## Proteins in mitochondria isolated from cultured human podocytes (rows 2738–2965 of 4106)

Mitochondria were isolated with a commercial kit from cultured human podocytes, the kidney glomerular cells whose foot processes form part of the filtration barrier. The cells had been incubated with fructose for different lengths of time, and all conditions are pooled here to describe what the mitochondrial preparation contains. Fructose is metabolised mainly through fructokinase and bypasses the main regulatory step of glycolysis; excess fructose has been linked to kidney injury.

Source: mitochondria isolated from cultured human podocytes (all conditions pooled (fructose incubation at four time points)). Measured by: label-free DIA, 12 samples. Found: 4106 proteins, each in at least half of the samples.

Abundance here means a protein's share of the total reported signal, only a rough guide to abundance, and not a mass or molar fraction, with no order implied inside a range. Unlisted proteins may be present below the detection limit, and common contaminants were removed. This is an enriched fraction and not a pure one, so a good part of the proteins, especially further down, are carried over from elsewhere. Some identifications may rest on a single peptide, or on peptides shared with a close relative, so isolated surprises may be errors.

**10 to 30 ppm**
Gene	Name	Known location
AATF	Protein AATF	nucleus and nucleolus
ABCF1	ATP-binding cassette sub-family F member 1	cytoplasm and nucleus
ABHD13	Protein ABHD13	membrane
ACTR1B	Beta-centractin	cytoplasm and cytoskeleton
ALAS1	5-aminolevulinate synthase, non-specific, mitochondrial	mitochondrion
AMIGO2	Amphoterin-induced protein 2	cell membrane and nucleus
AP3S1	AP-3 complex subunit sigma-1	Golgi and cytoplasmic vesicle membrane
APH1A	Gamma-secretase subunit APH-1A	endoplasmic reticulum and Golgi
APTX	Aprataxin	nucleus and nucleoplasm
ATP23	Mitochondrial inner membrane protease ATP23 homolog	
ATP6V0A2	V-type proton ATPase 116 kDa subunit a 2	cell membrane and endosome membrane
ATP8B1	Phospholipid-transporting ATPase IC	cell membrane and apical cell membrane
ATP9A	Probable phospholipid-transporting ATPase IIA	early endosome membrane and recycling endosome membrane
BCL7B/BCL7A/BCL7C	B-cell CLL/lymphoma 7 protein family member B	
BOD1L1	Biorientation of chromosomes in cell division protein 1-like 1	chromosome
BOP1	Ribosome biogenesis protein BOP1	nucleus and nucleolus
BUD13	BUD13 homolog	nucleus
BYSL	Bystin	cytoplasm and nucleus
C1orf53	Uncharacterized protein C1orf53	
C6orf120	UPF0669 protein C6orf120	secreted
CAD	Multifunctional protein CAD	cytoplasm and nucleus
CAVIN2	Caveolae-associated protein 2	cytoplasm and cytosol
CCNK	Cyclin-K	nucleus
CDC42EP4	Cdc42 effector protein 4	endomembrane system and cytoplasm
CDC6	Cell division control protein 6 homolog	nucleus and cytoplasm
CDH13	Cadherin-13	cell membrane and cytoplasm
CHAF1B	Chromatin assembly factor 1 subunit B	nucleus and cytoplasm
CHMP2B	Charged multivesicular body protein 2b	cytoplasm and cytosol
CHPF	Chondroitin sulfate synthase 2	Golgi and cytoplasm
CLCA2	Calcium-activated chloride channel regulator 2	cell membrane and basal cell membrane
COL12A1	Collagen alpha-1(XII) chain	secreted and extracellular space
COPB2	Coatomer subunit beta'	cytoplasm and cytosol
CORO2A	Coronin-2A	
COX11	Cytochrome c oxidase assembly protein COX11, mitochondrial	mitochondrion
COX18	Cytochrome c oxidase assembly protein COX18, mitochondrial	mitochondrion
CPNE5	Copine-5	perikaryon and cell projection
CPSF2	Cleavage and polyadenylation specificity factor subunit 2	nucleus
CPSF3	Cleavage and polyadenylation specificity factor subunit 3	nucleus
CSTF2T	Cleavage stimulation factor subunit 2 tau variant	nucleus
CTPS2	CTP synthase 2	
CYP2U1	Cytochrome P450 2U1	endoplasmic reticulum and microsome membrane
DCAF12L1/DCAF12L2	DDB1- and CUL4-associated factor 12-like protein 1	
DGKE	Diacylglycerol kinase epsilon	membrane and cytoplasm
DIDO1	Death-inducer obliterator 1	cytoplasm and nucleus
DIMT1	Dimethyladenosine transferase	nucleus and nucleoplasm
DLG5	Disks large homolog 5	cell junction and cell membrane
DNAJC16	DnaJ homolog subfamily C member 16	endoplasmic reticulum
DNAJC5	DnaJ homolog subfamily C member 5	cytoplasm and cytosol
DRAP1	Dr1-associated corepressor	nucleus
DYNC1LI2	Cytoplasmic dynein 1 light intermediate chain 2	cytoplasm and cytoskeleton
ECT2	Protein ECT2	nucleus and cytoplasm
EFNB3	Ephrin-B3	membrane
EIF2AK2	Interferon-induced, double-stranded RNA-activated protein kinase	cytoplasm and nucleus
ELOB	Elongin-B	nucleus
ERG28	Ergosterol biosynthetic protein 28 homolog	endoplasmic reticulum
ETF1	Eukaryotic peptide chain release factor subunit 1	cytoplasm
EXOC5	Exocyst complex component 5	cytoplasm and midbody
FABP5	Fatty acid-binding protein 5	cytoplasm and nucleus
FARSB	Phenylalanine--tRNA ligase beta subunit	cytoplasm
FHOD1	FH1/FH2 domain-containing protein 1	cytoplasm and cytoskeleton
FKBP14	Peptidyl-prolyl cis-trans isomerase FKBP14	endoplasmic reticulum
FNDC3A	Fibronectin type-III domain-containing protein 3A	Golgi
FPGS	Folylpolyglutamate synthase, mitochondrial	mitochondrion and cytoplasm
FXR2	RNA-binding protein FXR2	cytoplasm and cytoplasmic ribonucleoprotein granule
GAA	Lysosomal alpha-glucosidase	lysosome
GATAD2B	Transcriptional repressor p66-beta	nucleus and chromosome
GBF1	Golgi-specific brefeldin A-resistance guanine nucleotide exchange factor 1	Golgi and endoplasmic reticulum
GET1	Guided entry of tail-anchored proteins factor 1	endoplasmic reticulum
GLS2	Glutaminase liver isoform, mitochondrial	mitochondrion
GLYR1	Cytokine-like nuclear factor N-PAC	nucleus and chromosome
GMPS	GMP synthase [glutamine-hydrolyzing]	cytoplasm and cytosol
GNA12	Guanine nucleotide-binding protein subunit alpha-12	cell membrane and lateral cell membrane
GOLPH3	Golgi phosphoprotein 3	Golgi and mitochondrion
GPC1	Glypican-1	cell membrane and endosome
GPRC5C	G-protein coupled receptor family C group 5 member C	cell membrane and cytoplasmic vesicle membrane
GPRIN1	G protein-regulated inducer of neurite outgrowth 1	cell membrane and cell projection
GRN	Progranulin	secreted and lysosome
GTF3C1	General transcription factor 3C polypeptide 1	nucleus
GTF3C5	General transcription factor 3C polypeptide 5	nucleus
GULP1	PTB domain-containing engulfment adapter protein 1	cytoplasm
HDGF	Hepatoma-derived growth factor	nucleus and cytoplasm
HEG1	Protein HEG homolog 1	cell membrane and cell junction
HLA-F	HLA class I histocompatibility antigen, alpha chain F	cell membrane and early endosome membrane
HMG20A	High mobility group protein 20A	nucleus
HYCC1	Hyccin	cytoplasm and cytosol
INCENP	Inner centromere protein	nucleus and chromosome
JUND	Transcription factor JunD	nucleus
KIAA1217	Sickle tail protein homolog	cytoplasm and cytoskeleton
KIF23	Kinesin-like protein KIF23	nucleus and cytoplasm
LAS1L	Ribosomal biogenesis protein LAS1L	nucleus and nucleolus
LDAH	Lipid droplet-associated hydrolase	lipid droplet and endoplasmic reticulum
LLPH	Protein LLP homolog	nucleus and nucleolus
LOX	Protein-lysine 6-oxidase	secreted and extracellular space
LRWD1	Leucine-rich repeat and WD repeat-containing protein 1	nucleus and chromosome
LUC7L	Putative RNA-binding protein Luc7-like 1	
MAFG/MAFK/MAFF	Transcription factor MafG	nucleus
MAP1B	Microtubule-associated protein 1B	cytoplasm and cytoskeleton
MCTP2	Multiple C2 and transmembrane domain-containing protein 2	membrane
MED1	Mediator of RNA polymerase II transcription subunit 1	nucleus
MED10	Mediator of RNA polymerase II transcription subunit 10	nucleus
MED24	Mediator of RNA polymerase II transcription subunit 24	nucleus
MED29	Mediator of RNA polymerase II transcription subunit 29	nucleus
METTL3	N(6)-adenosine-methyltransferase catalytic subunit METTL3	nucleus and cytoplasm
MFSD10	Major facilitator superfamily domain-containing protein 10	nucleus and cell membrane
MICALL1	MICAL-like protein 1	recycling endosome membrane and late endosome membrane
MKRN2	E3 ubiquitin-protein ligase makorin-2	cytoplasm and nucleus
MMADHC	Cobalamin trafficking protein CblD	cytoplasm and mitochondrion
MPC1	Mitochondrial pyruvate carrier 1	mitochondrion
MPHOSPH6	M-phase phosphoprotein 6	nucleus and nucleolus
MPHOSPH8	M-phase phosphoprotein 8	nucleus and chromosome
MRGBP	MRG/MORF4L-binding protein	nucleus
MRPS18C	Small ribosomal subunit protein bS18m	mitochondrion
MYL1/MYL3	Myosin light chain 1/3, skeletal muscle isoform	
NAMPT	Nicotinamide phosphoribosyltransferase	nucleus and cytoplasm
NKRF	NF-kappa-B-repressing factor	nucleus and nucleolus
NMT1	Glycylpeptide N-tetradecanoyltransferase 1	cytoplasm and cytosol
NOB1	RNA-binding protein NOB1	nucleus
NOL9	Polynucleotide 5'-hydroxyl-kinase NOL9	nucleus and nucleolus
NUP107	Nuclear pore complex protein Nup107	nucleus and nuclear pore complex
NUP58	Nucleoporin p58/p45	nucleus and nuclear pore complex
OXNAD1	Oxidoreductase NAD-binding domain-containing protein 1	
PAICS	Bifunctional phosphoribosylaminoimidazole carboxylase/phosphoribosylaminoimidazole succinocarboxamide synthetase	
PAK1IP1	p21-activated protein kinase-interacting protein 1	nucleus and nucleolus
PALLD	Palladin	cytoplasm and cytoskeleton
PAPOLA	Poly(A) polymerase alpha	cytoplasm and nucleus
PCYOX1L	Prenylcysteine oxidase 1-like	secreted
PDLIM2	PDZ and LIM domain protein 2	cytoplasm and nucleus
PDS5A	Sister chromatid cohesion protein PDS5 homolog A	nucleus
PDZD8	PDZ domain-containing protein 8	endoplasmic reticulum
PEA15	Astrocytic phosphoprotein PEA-15	cytoplasm
PEX13	Peroxisomal membrane protein PEX13	peroxisome
PIGO	GPI ethanolamine phosphate transferase 3, catalytic subunit	endoplasmic reticulum
PIMREG	Protein PIMREG	nucleus and nucleolus
PIP4K2A	Phosphatidylinositol 5-phosphate 4-kinase type-2 alpha	cell membrane and nucleus
PLCB4	1-phosphatidylinositol 4,5-bisphosphate phosphodiesterase beta-4	cell membrane
PML	Protein PML	nucleus and nucleoplasm
POLR1C	DNA-directed RNA polymerases I and III subunit RPAC1	nucleus and nucleolus
POLR2A	DNA-directed RNA polymerase II subunit RPB1	nucleus and cytoplasm
POLR2F	DNA-directed RNA polymerases I, II, and III subunit RPABC2	nucleus and nucleolus
POLR2L	DNA-directed RNA polymerases I, II, and III subunit RPABC5	nucleus and nucleolus
POMK	Protein O-mannose kinase	endoplasmic reticulum
POU2F1/POU2F3	POU domain, class 2, transcription factor 1	nucleus
PPP2CB/PPP2CA	Serine/threonine-protein phosphatase 2A catalytic subunit beta isoform	cytoplasm and nucleus
PRPF3	U4/U6 small nuclear ribonucleoprotein Prp3	nucleus
PRPF4	U4/U6 small nuclear ribonucleoprotein Prp4	nucleus
PSMA2	Proteasome subunit alpha type-2	cytoplasm and nucleus
PSMB1	Proteasome subunit beta type-1	cytoplasm and nucleus
PSMC4	26S proteasome regulatory subunit 6B	cytoplasm and nucleus
PSMD14	26S proteasome non-ATPase regulatory subunit 14	
PTGES	Prostaglandin E synthase	membrane and cytoplasm
PUSL1	tRNA pseudouridine synthase-like 1	
RAB38	Ras-related protein Rab-38	cell membrane and melanosome
RAE1	mRNA export factor RAE1	cytoplasm and nucleus
RANGAP1	Ran GTPase-activating protein 1	cytoplasm and nucleus
RAP2C	Ras-related protein Rap-2c	cytoplasm and recycling endosome membrane
RBM26	RNA-binding protein 26	
RBM42	RNA-binding protein 42	nucleus and cytoplasm
RBPMS	RNA-binding protein with multiple splicing	nucleus and cytoplasm
REEP4	Receptor expression-enhancing protein 4	endoplasmic reticulum
RETREG2	Reticulophagy regulator 2	endoplasmic reticulum
RFC1	Replication factor C subunit 1	nucleus
RFC2	Replication factor C subunit 2	nucleus
RHBDF1	Inactive rhomboid protein 1	endoplasmic reticulum and Golgi
RMDN2	Regulator of microtubule dynamics protein 2	membrane and cytoplasm
RPF2	Ribosome production factor 2 homolog	nucleus and nucleolus
RPL36A	Large ribosomal subunit protein eL42	cytoplasm
RUNX2	Runt-related transcription factor 2	nucleus and cytoplasm
RUSF1	RUS family member 1	membrane
S100A8	Protein S100-A8	secreted and cytoplasm
SEC11C	Signal peptidase complex catalytic subunit SEC11C	endoplasmic reticulum
SEC24C	Protein transport protein Sec24C	cytoplasmic vesicle and copii-coated vesicle membrane
SEH1L	Nucleoporin SEH1	chromosome and centromere
SELENOS	Selenoprotein S	endoplasmic reticulum and cytoplasm
SERINC1	Serine incorporator 1	endoplasmic reticulum
SLC12A2	Solute carrier family 12 member 2	basolateral cell membrane
SLC19A1	Reduced folate transporter	cell membrane and apical cell membrane
SLC25A14	Brain mitochondrial carrier protein 1	mitochondrion
SLC25A28	Mitoferrin-2	mitochondrion
SLC25A30	Kidney mitochondrial carrier protein 1	mitochondrion
SLC26A2	Sulfate transporter	cell membrane and apical cell membrane
SLC37A4	Glucose-6-phosphate exchanger SLC37A4	endoplasmic reticulum
SLC4A10	Sodium-driven chloride bicarbonate exchanger	basolateral cell membrane and apical cell membrane
SLC67A1	Solute carrier family 67 member A1	apical cell membrane
SLC7A6	Y+L amino acid transporter 2	cell membrane
SLC9A6	Sodium/hydrogen exchanger 6	endosome membrane and recycling endosome membrane
SLCO4A1	Solute carrier organic anion transporter family member 4A1	cell membrane
SLTM	SAFB-like transcription modulator	nucleus
SMAD9/SMAD3/SMAD2	Mothers against decapentaplegic homolog 9	cytoplasm and nucleus
SMC4	Structural maintenance of chromosomes protein 4	nucleus and cytoplasm
SMIM26	Small integral membrane protein 26	mitochondrion
SMNDC1	Survival of motor neuron-related-splicing factor 30	nucleus and cajal body
SMPDL3B	Acid sphingomyelinase-like phosphodiesterase 3b	secreted and cell membrane
SPIN1	Spindlin-1	nucleus and nucleolus
SPRYD7	SPRY domain-containing protein 7	
SRP68	Signal recognition particle subunit SRP68	cytoplasm and nucleus
SRP72	Signal recognition particle subunit SRP72	cytoplasm and endoplasmic reticulum
SUGCT	Succinyl-CoA:glutarate CoA-transferase	mitochondrion
SUMO3/SUMO2/SUMO4	Small ubiquitin-related modifier 3	cytoplasm and nucleus
SYMPK	Symplekin	cytoplasm and cytoskeleton
TBL1XR1	F-box-like/WD repeat-containing protein TBL1XR1	nucleus
TEX2	Testis-expressed protein 2	endoplasmic reticulum and nucleus
THOC2	THO complex subunit 2	nucleus and cytoplasm
TMA7/TMA7B	Translation machinery-associated protein 7	
TMEM179B	Transmembrane protein 179B	membrane
TMEM184C	Transmembrane protein 184C	membrane
TMEM237	Transmembrane protein 237	membrane and cell projection
TMEM41A	Transmembrane protein 41A	membrane
TMEM87A	Transmembrane protein 87A	cell membrane and Golgi
TNPO1	Transportin-1	cytoplasm and nucleus
TOMM40L	Mitochondrial import receptor subunit TOM40B	mitochondrion
TRIM22	E3 ubiquitin-protein ligase TRIM22	cytoplasm and nucleus
TRIM25	E3 ubiquitin/ISG15 ligase TRIM25	cytoplasm and stress granule
TRIM59	Tripartite motif-containing protein 59	endoplasmic reticulum
TRIT1	tRNA dimethylallyltransferase	mitochondrion and cytoplasm
TRPM4	Transient receptor potential cation channel subfamily M member 4	cell membrane and endoplasmic reticulum
TSKU	Tsukushi	secreted
TSPAN4	Tetraspanin-4	cell membrane
VCAM1	Vascular cell adhesion protein 1	cell membrane and secreted
VLDLR	Very low-density lipoprotein receptor	cell membrane and membrane
WLS	Protein wntless homolog	Golgi and cytoplasmic vesicle membrane
XIAP	E3 ubiquitin-protein ligase XIAP	cytoplasm and nucleus
XPC	DNA repair protein complementing XP-C cells	nucleus and chromosome
ZC3H11A/ZC3H11B/ZC3H11C	Zinc finger CCCH domain-containing protein 11A	nucleus
ZC3H14	Zinc finger CCCH domain-containing protein 14	nucleus and cytoplasm
ZC3HAV1	Zinc finger CCCH-type antiviral protein 1	cytoplasm and nucleus
ZFC3H1	Zinc finger C3H1 domain-containing protein	nucleus
ZNF326	DBIRD complex subunit ZNF326	nucleus
ZW10	Centromere/kinetochore protein zw10 homolog	cytoplasm and endoplasmic reticulum